**Proteome of human papillary thyroid cancer and paired normal thyroid tissue (1 to 441 of 3973)**

Tumour tissue from patients with papillary thyroid cancer was profiled alongside adjacent normal thyroid tissue from the same patients. The patients differed in their clinical risk of recurrence. Here all tumour and normal samples are pooled to show which proteins dominate thyroid tissue overall. Papillary thyroid cancer is the most common thyroid malignancy and often carries BRAF mutations or RET gene fusions.

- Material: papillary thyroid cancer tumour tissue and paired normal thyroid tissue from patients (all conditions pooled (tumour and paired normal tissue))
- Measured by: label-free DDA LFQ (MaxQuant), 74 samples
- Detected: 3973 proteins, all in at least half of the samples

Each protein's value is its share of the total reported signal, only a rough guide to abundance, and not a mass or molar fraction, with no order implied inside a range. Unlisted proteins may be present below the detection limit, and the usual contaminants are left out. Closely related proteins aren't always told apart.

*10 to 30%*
- Thyroglobulin (TG)

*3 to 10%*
- Albumin (ALB)
- Hemoglobin subunit alpha (HBA1)

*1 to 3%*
- Annexin A2 (ANXA2/ANXA2P2)
- Collagen alpha-3(VI) chain (COL6A3)
- Vimentin (VIM)

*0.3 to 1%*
- Actin, cytoplasmic 1 (ACTB/ACTG1)
- Alpha-actinin-4 (ACTN4)
- Neuroblast differentiation-associated protein AHNAK (AHNAK)
- Annexin A1 (ANXA1)
- Annexin A5 (ANXA5)
- Apolipoprotein A-I (APOA1)
- Complement C3 (C3)
- Complement C4-B (C4B)
- Calreticulin (CALR)
- Collagen alpha-1(XIV) chain (COL14A1)
- Collagen alpha-1(I) chain (COL1A1)
- Filamin-A (FLNA)
- Fibronectin (FN1)
- Histone H1.4 (H1-4)
- Histone H4 (H4C1)
- Hemoglobin subunit beta (HBB)
- Endoplasmin (HSP90B1)
- Endoplasmic reticulum chaperone BiP (HSPA5)
- Heat shock cognate 71 kDa protein (HSPA8)
- Basement membrane-specific heparan sulfate proteoglycan core protein (HSPG2)
- Immunoglobulin heavy constant gamma 1 (IGHG1)
- Keratin, type I cytoskeletal 18 (KRT18)
- Keratin, type II cytoskeletal 7 (KRT7)
- Keratin, type II cytoskeletal 8 (KRT8)
- Prelamin-A/C (LMNA)
- Moesin (MSN)
- Myosin-9 (MYH9)
- Protein disulfide-isomerase A3 (PDIA3)
- Pyruvate kinase PKM (PKM)
- Plectin (PLEC)
- Peptidyl-prolyl cis-trans isomerase A (PPIA)
- Peroxiredoxin-6 (PRDX6)
- Methanethiol oxidase (SELENBP1)
- Alpha-1-antitrypsin (SERPINA1)
- Spectrin alpha chain, non-erythrocytic 1 (SPTAN1)
- Serotransferrin (TF)
- Triosephosphate isomerase (TPI1)
- Tubulin alpha-1B chain (TUBA1B)
- Tubulin beta chain (TUBB)
- 14-3-3 protein epsilon (YWHAE)

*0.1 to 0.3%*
- Alpha-2-macroglobulin (A2M)
- Agrin (AGRN)
- Aldehyde dehydrogenase 1A1 (ALDH1A1)
- Fructose-bisphosphate aldolase A (ALDOA)
- Annexin A6 (ANXA6)
- ADP-ribosylation factor 1 (ARF1/ARF3)
- Rho GDP-dissociation inhibitor 2 (ARHGDIB)
- Sodium/potassium-transporting ATPase subunit alpha-1 (ATP1A1)
- ATP synthase F(1) complex subunit alpha, mitochondrial (ATP5F1A)
- ATP synthase F(1) complex subunit beta, mitochondrial (ATP5F1B)
- Complement C5 (C5)
- Carbonic anhydrase 1 (CA1)
- Calnexin (CANX)
- Macrophage-capping protein (CAPG)
- Catalase (CAT)
- Cofilin-1 (CFL1)
- Chloride intracellular channel protein 1 (CLIC1)
- Clathrin heavy chain 1 (CLTC)
- Clusterin (CLU)
- Cytosolic non-specific dipeptidase (CNDP2)
- Collagen alpha-2(I) chain (COL1A2)
- Collagen alpha-1(VI) chain (COL6A1)
- Collagen alpha-2(VI) chain (COL6A2)
- Ceruloplasmin (CP)
- Cathepsin B (CTSB)
- Decorin (DCN)
- Cytoplasmic dynein 1 heavy chain 1 (DYNC1H1)
- Elongation factor 1-alpha 1 (EEF1A1/EEF1A1P5)
- Elongation factor 2 (EEF2)
- Alpha-enolase (ENO1)
- Fibrillin-1 (FBN1)
- Fibrinogen alpha chain (FGA)
- Filamin-B (FLNB)
- Neutral alpha-glucosidase AB (GANAB)
- Glyceraldehyde-3-phosphate dehydrogenase (GAPDH)
- Rab GDP dissociation inhibitor beta (GDI2)
- Glutathione peroxidase 3 (GPX3)
- Gelsolin (GSN)
- Histone H2A type 1-J (H2AC14/H2AC12/H2AJ/…)
- Histone H2B type 1-C/E/F/G/I (H2BC4/H2BC12/H2BC14/…)
- Trifunctional enzyme subunit alpha, mitochondrial (HADHA)
- Heterogeneous nuclear ribonucleoprotein A1 (HNRNPA1/HNRNPA1L2)
- Heterogeneous nuclear ribonucleoproteins A2/B1 (HNRNPA2B1)
- Heterogeneous nuclear ribonucleoprotein K (HNRNPK)
- Heterogeneous nuclear ribonucleoprotein M (HNRNPM)
- Heterogeneous nuclear ribonucleoprotein U (HNRNPU)
- Haptoglobin (HP)
- Hemopexin (HPX)
- Heat shock protein HSP 90-beta (HSP90AB1)
- Heat shock 70 kDa protein 1B (HSPA1B/HSPA1A)
- Heat shock protein beta-1 (HSPB1)
- Immunoglobulin heavy constant alpha 1 (IGHA1)
- Immunoglobulin heavy constant gamma 2 (IGHG2)
- Ras GTPase-activating-like protein IQGAP1 (IQGAP1)
- Keratin, type I cytoskeletal 19 (KRT19)
- Laminin subunit alpha-5 (LAMA5)
- Laminin subunit beta-1 (LAMB1)
- Laminin subunit gamma-1 (LAMC1)
- L-lactate dehydrogenase A chain (LDHA)
- L-lactate dehydrogenase B chain (LDHB)
- Lumican (LUM)
- Malate dehydrogenase, mitochondrial (MDH2)
- Macrophage migration inhibitory factor (MIF)
- Myosin-11 (MYH11)
- Nucleolin (NCL)
- NPC intracellular cholesterol transporter 2 (NPC2)
- Protein disulfide-isomerase (P4HB)
- Parkinson disease protein 7 (PARK7)
- Protein disulfide-isomerase A4 (PDIA4)
- Protein disulfide-isomerase A6 (PDIA6)
- Phosphatidylethanolamine-binding protein 1 (PEBP1)
- Profilin-1 (PFN1)
- Phosphoglycerate kinase 1 (PGK1)
- Prohibitin 1 (PHB1)
- Periostin (POSTN)
- Peptidyl-prolyl cis-trans isomerase B (PPIB)
- Peroxiredoxin-1 (PRDX1)
- Peroxiredoxin-5, mitochondrial (PRDX5)
- Prolargin (PRELP)
- Aminopeptidase B (RNPEP)
- Dolichyl-diphosphooligosaccharide--protein glycosyltransferase subunit 1 (RPN1)
- Dolichyl-diphosphooligosaccharide--protein glycosyltransferase subunit 2 (RPN2)
- Ribosome-binding protein 1 (RRBP1)
- Protein S100-A6 (S100A6)
- Antithrombin-III (SERPINC1)
- Spectrin beta chain, non-erythrocytic 1 (SPTBN1)
- Transgelin (TAGLN)
- Transaldolase (TALDO1)
- Transketolase (TKT)
- Talin-1 (TLN1)
- Thymosin beta-4 (TMSB4X)
- Tropomyosin alpha-3 chain (TPM3)
- Titin (TTN)
- Ubiquitin-like modifier-activating enzyme 1 (UBA1)
- Vinculin (VCL)
- Transitional endoplasmic reticulum ATPase (VCP)
- WD repeat-containing protein 1 (WDR1)
- X-ray repair cross-complementing protein 6 (XRCC6)
- 14-3-3 protein zeta/delta (YWHAZ)

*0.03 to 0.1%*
- Alpha-1B-glycoprotein (A1BG)
- Putative protein-lysine deacylase ABHD14B (ABHD14B)
- 3-ketoacyl-CoA thiolase, mitochondrial (ACAA2)
- Very long-chain specific acyl-CoA dehydrogenase, mitochondrial (ACADVL)
- Acetyl-CoA acetyltransferase, mitochondrial (ACAT1)
- Cytoplasmic aconitate hydratase (ACO1)
- Aconitate hydratase, mitochondrial (ACO2)
- Alpha-actinin-1 (ACTN1)
- Alpha-actinin-2 (ACTN2)
- Actin-related protein 3 (ACTR3)
- Protein argonaute-2 (AGO2)
- Adenosylhomocysteinase (AHCY)
- Adenylate kinase isoenzyme 1 (AK1)
- Adenylate kinase 2, mitochondrial (AK2)
- Aldo-keto reductase family 1 member A1 (AKR1A1)
- Aldo-keto reductase family 1 member B1 (AKR1B1)
- Alpha-aminoadipic semialdehyde dehydrogenase (ALDH7A1)
- 4-trimethylaminobutyraldehyde dehydrogenase (ALDH9A1)
- Annexin A3 (ANXA3)
- Annexin A4 (ANXA4)
- Serum amyloid P-component (APCS)
- Adipocyte plasma membrane-associated protein (APMAP)
- Apolipoprotein A-II (APOA2)
- Apolipoprotein A-IV (APOA4)
- Apolipoprotein B-100 (APOB)
- Beta-2-glycoprotein 1 (APOH)
- Rho GTPase-activating protein 1 (ARHGAP1)
- Rho GDP-dissociation inhibitor 1 (ARHGDIA)
- Actin-related protein 2/3 complex subunit 2 (ARPC2)
- Acid ceramidase (ASAH1)
- Argininosuccinate synthase (ASS1)
- Bifunctional purine biosynthesis protein ATIC (ATIC)
- ATP synthase F(1) complex subunit gamma, mitochondrial (ATP5F1C)
- ATP synthase peripheral stalk subunit OSCP, mitochondrial (ATP5PO)
- V-type proton ATPase catalytic subunit A (ATP6V1A)
- Beta-2-microglobulin (B2M)
- Basal cell adhesion molecule (BCAM)
- B-cell receptor-associated protein 31 (BCAP31)
- Flavin reductase (NADPH) (BLVRB)
- Carbonic anhydrase 2 (CA2)
- Caldesmon (CALD1)
- Calmodulin-3 (CALM3/CALM2/CALM1)
- Calumenin (CALU)
- Cullin-associated NEDD8-dissociated protein 1 (CAND1)
- Adenylyl cyclase-associated protein 1 (CAP1)
- Calpain-1 catalytic subunit (CAPN1)
- Calpain small subunit 1 (CAPNS1)
- Caveolin-1 (CAV1)
- Caveolae-associated protein 1 (CAVIN1)
- Carbonyl reductase [NADPH] 1 (CBR1)
- T-complex protein 1 subunit beta (CCT2)
- T-complex protein 1 subunit gamma (CCT3)
- T-complex protein 1 subunit epsilon (CCT5)
- T-complex protein 1 subunit zeta (CCT6A)
- T-complex protein 1 subunit eta (CCT7)
- T-complex protein 1 subunit theta (CCT8)
- Complement factor B (CFB)
- Complement factor H (CFH)
- Cytoskeleton-associated protein 4 (CKAP4)
- Creatine kinase B-type (CKB)
- Collagen alpha-1(XII) chain (COL12A1)
- Collagen alpha-1(XVIII) chain (COL18A1)
- Collagen alpha-2(IV) chain (COL4A2)
- Coatomer subunit alpha (COPA)
- Coatomer subunit beta (COPB1)
- Cytochrome c oxidase subunit 4 isoform 1, mitochondrial (COX4I1)
- Carboxypeptidase Q (CPQ)
- Alpha-crystallin B chain (CRYAB)
- Quinone oxidoreductase (CRYZ)
- Catenin alpha-1 (CTNNA1)
- Catenin beta-1 (CTNNB1)
- Cathepsin D (CTSD)
- Protein CutA (CUTA)
- NADH-cytochrome b5 reductase 3 (CYB5R3)
- Acyl-CoA-binding protein (DBI)
- DNA damage-binding protein 1 (DDB1)
- Dolichyl-diphosphooligosaccharide--protein glycosyltransferase 48 kDa subunit (DDOST)
- D-dopachrome decarboxylase (DDT/DDTL)
- Probable ATP-dependent RNA helicase DDX17 (DDX17)
- Spliceosome RNA helicase DDX39B (DDX39B)
- ATP-dependent RNA helicase A (DHX9)
- Dynamin-2 (DNM2)
- Dihydropyrimidinase-related protein 2 (DPYSL2)
- Dihydropyrimidinase-related protein 3 (DPYSL3)
- Desmoplakin (DSP)
- Delta(3,5)-Delta(2,4)-dienoyl-CoA isomerase, mitochondrial (ECH1)
- Enoyl-CoA hydratase, mitochondrial (ECHS1)
- Elongation factor 1-delta (EEF1D)
- Elongation factor 1-gamma (EEF1G)
- EH domain-containing protein 1 (EHD1)
- EH domain-containing protein 2 (EHD2)
- EH domain-containing protein 4 (EHD4)
- Eukaryotic initiation factor 4A-I (EIF4A1)
- Eukaryotic translation initiation factor 5A-1 (EIF5A/EIF5AL1)
- Beta-enolase (ENO3)
- Epoxide hydrolase 1 (EPHX1)
- Bifunctional glutamate/proline--tRNA ligase (EPRS1)
- Endoplasmic reticulum resident protein 29 (ERP29)
- Ezrin (EZR)
- Coagulation factor XIII A chain (F13A1)
- Fibrinogen beta chain (FGB)
- Fibrinogen gamma chain (FGG)
- Fumarate hydratase, mitochondrial (FH)
- Four and a half LIM domains protein 1 (FHL1)
- FH1/FH2 domain-containing protein 1 (FHOD1)
- Peptidyl-prolyl cis-trans isomerase FKBP1A (FKBP1A)
- Filamin-C (FLNC)
- Flotillin-1 (FLOT1)
- Glutamine amidotransferase-like class 1 domain-containing protein 3, mitochondrial (GATD3)
- Vitamin D-binding protein (GC)
- Lactoylglutathione lyase (GLO1)
- Glyoxalase domain-containing protein 4 (GLOD4)
- Glutamate dehydrogenase 1, mitochondrial (GLUD1/GLUD2)
- Guanine nucleotide-binding protein G(i) subunit alpha-2 (GNAI2)
- Guanine nucleotide-binding protein G(I)/G(S)/G(T) subunit beta-1 (GNB1)
- Aspartate aminotransferase, mitochondrial (GOT2)
- Glucose-6-phosphate isomerase (GPI)
- Glutathione S-transferase omega-1 (GSTO1)
- Glutathione S-transferase P (GSTP1)
- Hydroxyacyl-coenzyme A dehydrogenase, mitochondrial (HADH)
- Trifunctional enzyme subunit beta, mitochondrial (HADHB)
- Hemoglobin subunit gamma-1 (HBG1)
- Vigilin (HDLBP)
- Hexokinase-1 (HK1)
- High mobility group protein B1 (HMGB1/HMGB1P1)
- Heterogeneous nuclear ribonucleoprotein A3 (HNRNPA3)
- Heterogeneous nuclear ribonucleoproteins C1/C2 (HNRNPC/HNRNPCL4/HNRNPCL1/…)
- Heterogeneous nuclear ribonucleoprotein D0 (HNRNPD)
- Heterogeneous nuclear ribonucleoprotein L (HNRNPL)
- Heterogeneous nuclear ribonucleoprotein R (HNRNPR)
- Heterogeneous nuclear ribonucleoprotein U-like protein 2 (HNRNPUL2)
- Heterochromatin protein 1-binding protein 3 (HP1BP3)
- Histidine-rich glycoprotein (HRG)
- Peroxisomal multifunctional enzyme type 2 (HSD17B4)
- Heat shock protein HSP 90-alpha (HSP90AA1)
- Heat shock 70 kDa protein 4 (HSPA4)
- Heat shock 70 kDa protein 6 (HSPA6)
- Stress-70 protein, mitochondrial (HSPA9)
- 60 kDa heat shock protein, mitochondrial (HSPD1)
- 10 kDa heat shock protein, mitochondrial (HSPE1)
- Hypoxia up-regulated protein 1 (HYOU1)
- Isocitrate dehydrogenase [NADP] cytoplasmic (IDH1)
- Isocitrate dehydrogenase [NADP], mitochondrial (IDH2)
- Immunoglobulin heavy constant gamma 3 (IGHG3)
- Immunoglobulin heavy constant mu (IGHM)
- Immunoglobulin kappa variable 3-20 (IGKV3-20)
- Immunoglobulin lambda constant 2 (IGLC2/IGLC3/IGLC6)
- Immunoglobulin lambda-like polypeptide 5 (IGLL5/IGLC1)
- Interleukin enhancer-binding factor 3 (ILF3)
- MICOS complex subunit MIC60 (IMMT)
- Inter-alpha-trypsin inhibitor heavy chain H1 (ITIH1)
- Isovaleryl-CoA dehydrogenase, mitochondrial (IVD)
- Kininogen-1 (KNG1)
- Kinectin (KTN1)
- Laminin subunit alpha-4 (LAMA4)
- Laminin subunit beta-2 (LAMB2)
- Cytosol aminopeptidase (LAP3)
- Plastin-2 (LCP1)
- Galectin-1 (LGALS1)
- Galectin-3 (LGALS3)
- Galectin-3-binding protein (LGALS3BP)
- Lamin-B1 (LMNB1)
- Lamin-B2 (LMNB2)
- Leucine-rich PPR motif-containing protein, mitochondrial (LRPPRC)
- Leukotriene A-4 hydrolase (LTA4H)
- Core histone macro-H2A.1 (MACROH2A1)
- Amine oxidase [flavin-containing] A (MAOA)
- Malate dehydrogenase, cytoplasmic (MDH1)
- Major vault protein (MVP)
- Myosin-10 (MYH10)
- Myosin-14 (MYH14)
- Myosin regulatory light chain 12A (MYL12A/MYL12B)
- Unconventional myosin-Ic (MYO1C)
- Unconventional myosin-Id (MYO1D)
- Myoferlin (MYOF)
- Nidogen-1 (NID1)
- Nidogen-2 (NID2)
- Nucleoside diphosphate kinase B (NME2/NME2P1)
- NAD(P) transhydrogenase, mitochondrial (NNT)
- Puromycin-sensitive aminopeptidase (NPEPPS)
- Nucleophosmin (NPM1)
- NudC domain-containing protein 1 (NUDCD1)
- Nuclear mitotic apparatus protein 1 (NUMA1)
- 2-oxoglutarate dehydrogenase complex component E1 (OGDH)
- Mimecan (OGN)
- Alpha-1-acid glycoprotein 2 (ORM2)
- Proliferation-associated protein 2G4 (PA2G4)
- Poly(rC)-binding protein 1 (PCBP1)
- Prenylcysteine oxidase 1 (PCYOX1)
- Programmed cell death 6-interacting protein (PDCD6IP)
- ATP-dependent 6-phosphofructokinase, liver type (PFKL)
- 6-phosphogluconate dehydrogenase, decarboxylating (PGD)
- Phosphoglucomutase-1 (PGM1)
- Prohibitin-2 (PHB2)
- Plasminogen (PLG)
- Plastin-3 (PLS3)
- NADPH--cytochrome P450 reductase (POR)
- Inorganic pyrophosphatase (PPA1)
- Inorganic pyrophosphatase 2, mitochondrial (PPA2)
- Periplakin (PPL)
- Serine/threonine-protein phosphatase 2A 65 kDa regulatory subunit A alpha isoform (PPP2R1A)
- Peroxiredoxin-2 (PRDX2)
- Prolyl endopeptidase (PREP)
- Glucosidase 2 subunit beta (PRKCSH)
- DNA-dependent protein kinase catalytic subunit (PRKDC)
- Proteasome subunit alpha type-5 (PSMA5)
- Proteasome activator complex subunit 1 (PSME1)
- Proteasome activator complex subunit 2 (PSME2)
- Polypyrimidine tract-binding protein 1 (PTBP1)
- Glycogen phosphorylase, brain form (PYGB)
- Ras-related protein Rab-11B (RAB11B/RAB11A)
- Ras-related protein Rab-6A (RAB6A)
- Ras-related protein Rab-7a (RAB7A)
- Ras-related protein Rab-8A (RAB8A)
- GTP-binding nuclear protein Ran (RAN)
- Ras-related protein Rap-1A (RAP1A)
- Transforming protein RhoA (RHOA)
- Rho-associated protein kinase 2 (ROCK2)
- Large ribosomal subunit protein uL1 (RPL10A)
- Large ribosomal subunit protein uL11 (RPL12)
- Large ribosomal subunit protein eL13 (RPL13)
- Large ribosomal subunit protein eL14 (RPL14)
- Large ribosomal subunit protein uL23 (RPL23A)
- Large ribosomal subunit protein uL3 (RPL3)
- Large ribosomal subunit protein uL4 (RPL4)
- Large ribosomal subunit protein eL6 (RPL6)
- Large ribosomal subunit protein eL8 (RPL7A)
- Large ribosomal subunit protein uL10 (RPLP0/RPLP0P6)
- Large ribosomal subunit protein P2 (RPLP2)
- Small ribosomal subunit protein eS10 (RPS10/RPS10P5)
- Small ribosomal subunit protein uS15 (RPS13)
- Small ribosomal subunit protein uS19 (RPS15)
- Small ribosomal subunit protein uS9 (RPS16)
- Small ribosomal subunit protein eS19 (RPS19)
- Small ribosomal subunit protein uS5 (RPS2)
- Small ribosomal subunit protein uS10 (RPS20)
- Ubiquitin-ribosomal protein eS31 fusion protein (RPS27A/UBA52/UBB/…)
- Small ribosomal subunit protein uS3 (RPS3)
- Small ribosomal subunit protein eS4, X isoform (RPS4X)
- Small ribosomal subunit protein eS6 (RPS6)
- Small ribosomal subunit protein eS7 (RPS7)
- Small ribosomal subunit protein uS4 (RPS9)
- Small ribosomal subunit protein uS2 (RPSA)
- Protein S100-A11 (S100A11)
- Deoxynucleoside triphosphate triphosphohydrolase SAMHD1 (SAMHD1)
- Septin-2 (SEPTIN2)
- Alpha-1-antichymotrypsin (SERPINA3)
- Leukocyte elastase inhibitor (SERPINB1)
- Pigment epithelium-derived factor (SERPINF1)
- Serpin H1 (SERPINH1)
- 14-3-3 protein sigma (SFN)
- Splicing factor, proline- and glutamine-rich (SFPQ)
- Adapter SH3BGRL (SH3BGRL)
- ADP/ATP translocase 1 (SLC25A4)
- Band 3 anion transport protein (SLC4A1)
- Staphylococcal nuclease domain-containing protein 1 (SND1)
- Superoxide dismutase [Mn], mitochondrial (SOD2)
- Sorbitol dehydrogenase (SORD)
- Spectrin alpha chain, erythrocytic 1 (SPTA1)
- Spectrin beta chain, erythrocytic (SPTB)
- Signal recognition particle 9 kDa protein (SRP9)
- Lupus La protein (SSB)
- Stress-induced-phosphoprotein 1 (STIP1)
- Succinate--CoA ligase [GDP-forming] subunit beta, mitochondrial (SUCLG2)
- Heterogeneous nuclear ribonucleoprotein Q (SYNCRIP)
- Nesprin-2 (SYNE2)
- Transgelin-2 (TAGLN2)
- T-complex protein 1 subunit alpha (TCP1)
- Transforming growth factor-beta-induced protein ig-h3 (TGFBI)
- Protein-glutamine gamma-glutamyltransferase 2 (TGM2)
- Tubulointerstitial nephritis antigen-like (TINAGL1)
- Transmembrane emp24 domain-containing protein 10 (TMED10)
- Transmembrane protein 43 (TMEM43)
- Thymosin beta-10 (TMSB10)
- Tenascin (TNC)
- Tenascin-X (TNXB)
- Tropomyosin beta chain (TPM2)
- Thyroid peroxidase (TPO)
- Transcription intermediary factor 1-beta (TRIM28)
- Transthyretin (TTR)
- Tubulin beta-8 chain (TUBB8)
- Elongation factor Tu, mitochondrial (TUFM)
- Thioredoxin (TXN)
- Thioredoxin domain-containing protein 5 (TXNDC5)
- UDP-glucose:glycoprotein glucosyltransferase 1 (UGGT1)
- Ubiquitin carboxyl-terminal hydrolase 5 (USP5)
- Utrophin (UTRN)
- Synaptic vesicle membrane protein VAT-1 homolog (VAT1)
- Non-selective voltage-gated ion channel VDAC1 (VDAC1)
- Non-selective voltage-gated ion channel VDAC2 (VDAC2)
- Vacuolar protein sorting-associated protein 35 (VPS35)
- Vitronectin (VTN)
- Tryptophan--tRNA ligase, cytoplasmic (WARS1)
- X-ray repair cross-complementing protein 5 (XRCC5)
- 14-3-3 protein beta/alpha (YWHAB)
- 14-3-3 protein theta (YWHAQ)

Thyroglobulin, the precursor from which thyroid hormones are made, leads the list by a wide margin, as expected for thyroid follicles. Plasma and blood proteins such as albumin, haemoglobin, transferrin, apolipoprotein A-I and immunoglobulin rank high, reflecting the tissue's rich blood supply. Epithelial keratins 7, 8 and 18 sit alongside collagens, fibronectin and other matrix proteins, and the pooled list mixes tumour with normal tissue.